**Protein abundance in Escherichia coli K-12 MG1655 after 24 h of nitrogen starvation (1 to 539 of 2156)**

Wild-type Escherichia coli K-12 MG1655 was grown in Gutnick minimal medium with glucose as carbon source and a limiting amount of ammonium chloride as the only nitrogen source. Once the ammonium ran out, the cultures stopped growing and were kept nitrogen-starved for a further 24 hours before whole cells were harvested and their proteins measured. This long-term growth-arrested state is the reference for comparisons with mutants lacking small regulatory RNAs or the RNA chaperone Hfq.

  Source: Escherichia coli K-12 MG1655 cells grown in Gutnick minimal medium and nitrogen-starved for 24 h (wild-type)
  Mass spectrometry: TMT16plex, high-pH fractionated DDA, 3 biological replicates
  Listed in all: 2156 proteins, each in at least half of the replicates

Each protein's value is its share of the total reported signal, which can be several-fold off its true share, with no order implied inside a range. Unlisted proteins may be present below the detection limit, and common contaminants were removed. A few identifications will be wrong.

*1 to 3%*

  icd
  ompA

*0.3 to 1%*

  aceB
  aceE
  aceF
  acnA
  acnB
  adhE
  argT
  aspC
  atpA
  atpD
  carB
  cysK
  dkgA
  dnaK
  dppA
  eno
  fabA
  fbaA
  fusA
  gapA
  glnA
  glnH
  glyA
  groEL
  ihfA
  ilvC
  katG
  livJ
  livK
  lpdA
  lysS
  mlaC
  ompC
  ompF
  pgk
  ppc
  ptsI
  pykF
  rplA
  rplB
  rplI
  rplM
  rpoB
  rpoC
  rpsA
  rpsB
  rpsC
  rpsE
  serS
  sucB
  talB
  tcyJ
  tig
  tpx
  tsf
  yggE

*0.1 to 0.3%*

  accC
  accD
  aceA
  acpP
  acrA
  acrB
  acuI
  adk
  alaS
  aroG
  artI
  artJ
  asd
  asnB
  asnS
  aspS
  atpB
  atpG
  azoR
  bamA
  bfr
  clpB
  crp
  crr
  csrA
  cyoA
  cysI
  cysP
  cysS
  degP
  deoC
  der
  dld
  dppF
  dsbA
  efp
  ettA
  fabB
  fabI
  fbaB
  fhuA
  fldA
  frr
  ftsY
  gcd
  glgC
  glmM
  glmU
  glnK
  glnS
  gltA
  gltB
  gltD
  gltI
  glyS
  gmhA
  gnd
  gpmA
  gpmI
  groES
  gsiB
  guaA
  gyrA
  gyrB
  hflK
  hisJ
  hns
  hrpA
  ihfB
  ileS
  infB
  iscS
  katE
  kbp
  kdsA
  leuS
  lon
  lpoA
  lpp
  lptD
  lrp
  lysU
  mak
  malP
  manZ
  map
  mdh
  metE
  metG
  moaB
  mtlD
  nusA
  ompT
  ompX
  oppA
  osmC
  panC
  pepP
  pfkA
  pflB
  pgi
  pheT
  pnp
  pntA
  pntB
  ppa
  ppiD
  ppk
  ppsA
  prc
  prfB
  prfC
  prlC
  proS
  pta
  ptsG
  purA
  purB
  purH
  purR
  purT
  pykA
  pyrB
  pyrG
  pyrH
  qorA
  rho
  ridA
  rne
  rnr
  roxA
  rplC
  rplD
  rplE
  rplF
  rplJ
  rplK
  rplL
  rplN
  rplO
  rplQ
  rplS
  rplT
  rplU
  rplW
  rplX
  rpmB
  rpmE
  rpmG
  rpoA
  rpoD
  rpsD
  rpsF
  rpsH
  rpsI
  rpsL
  rpsM
  rpsT
  sdhA
  secA
  serC
  slyB
  speA
  sspA
  sucA
  sucD
  surA
  talA
  thrA
  thrC
  thrS
  tktA
  tktB
  tolB
  tolC
  topA
  tpiA
  trpS
  trxA
  udp
  upp
  valS
  wzzB
  yaeH
  yahK
  yajO
  yajQ
  ybeL
  ydbK
  ydcL
  ydfG
  ydgH
  ydhF
  ydiJ
  yeaG
  yebV
  yncE
  ynfB
  ynhG
  zwf

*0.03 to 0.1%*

  accA
  accB
  acs
  ahpC
  ahpF
  ahr
  aldA
  amn
  arcA
  arcB
  argD
  argG
  argH
  argS
  aroC
  artP
  astC
  atpF
  bamB
  bamC
  bamD
  bcp
  bglA
  bglX
  bipA
  carA
  clpX
  codA
  cspC
  cysJ
  dacA
  dacC
  dapD
  darP
  dcp
  dcyD
  ddpA
  degQ
  deoA
  deoB
  dnaJ
  dosC
  dppD
  dps
  elaB
  engB
  fabF
  fdoG
  fdoH
  ffh
  fklB
  fkpA
  fliC
  fmt
  folD
  frmA
  frsA
  fruA
  ftsH
  fumA
  fumC
  fur
  gabD
  galF
  galU
  gcvP
  gdhA
  ggt
  glcB
  glgB
  glgP
  glgX
  glk
  glmS
  glnD
  glnG
  gltX
  glyQ
  greA
  grpE
  grxB
  gshA
  gshB
  guaB
  guaC
  gutQ
  hemH
  hemL
  hflC
  hisB
  hisD
  hisS
  hldD
  hslU
  htpG
  hupA
  iaaA
  infC
  ispG
  kdsD
  ldhA
  lepA
  lexA
  lptE
  lpxD
  ltaE
  macA
  maeA
  maeB
  manX
  maoP
  mdoG
  mdoH
  menB
  metH
  metQ
  mfd
  mgtA
  mlaA
  mnmE
  moaC
  mrcB
  mreB
  mrp
  msrC
  mukB
  murC
  mutL
  nadB
  nadE
  nagE
  nanM
  narL
  narZ
  ndh
  ndk
  nlpE
  nrdA
  nuoC
  nuoF
  nuoG
  nusB
  orn
  osmE
  osmY
  otsA
  pal
  pdxB
  pdxI
  pdxJ
  pepA
  pepB
  pepN
  pepT
  pflA
  pgm
  pheS
  phoP
  phoQ
  phoU
  plsB
  pmbA
  polA
  potA
  potD
  potF
  poxB
  ppiA
  ppiB
  proA
  proB
  pssA
  pstS
  ptsH
  purC
  purD
  purL
  purM
  purU
  pyrC
  pyrD
  pyrF
  pyrI
  qorB
  rapA
  ravA
  rbfA
  rbsB
  rcnR
  rcsB
  rcsD
  rdgC
  relA
  rfbA
  rfbB
  rhlB
  ribC
  rlmL
  rlmM
  rluC
  rnb
  rnc
  rodZ
  rpiA
  rplR
  rplV
  rplY
  rpmA
  rpmD
  rpmH
  rpsG
  rpsJ
  rpsK
  rpsP
  rpsR
  rpsS
  rpsU
  rraA
  rseB
  rsgA
  sapD
  sdhB
  secD
  secY
  serA
  slp
  smpB
  sodA
  sodC
  sra
  sthA
  sucC
  suhB
  tgt
  thiC
  thrB
  tmaR
  treA
  trkA
  trpA
  trpB
  trpC
  tyrR
  ugpB
  ushA
  uvrA
  uvrB
  waaF
  wbbK
  yajC
  ybdK
  ybeZ
  ybgI
  ybhG
  ybjP
  ycdX
  ydcY
  ydgA
  yedD
  yegP
  yehZ
  yfhM
  yfiF
  ygfZ
  yggN
  yghA
  ygiC
  yhaJ
  yhbO
  yhcO
  yhgF
  yhiI
  yibN
  yicC
  yicH
  yjdM
  yjdN
  yjgR
  yohF
  ypfJ
  yqjD

Besides the outer membrane protein OmpA, glycolytic enzymes and the chaperones DnaK and GroEL, the most abundant proteins include several periplasmic amino acid and peptide binding proteins (LivJ, LivK, TcyJ, GlnH, ArgT, DppA) and glutamine synthetase GlnA. Many of these are part of the nitrogen-scavenging response to ammonium limitation. Values are each protein's share of the total measured protein signal, not absolute amounts.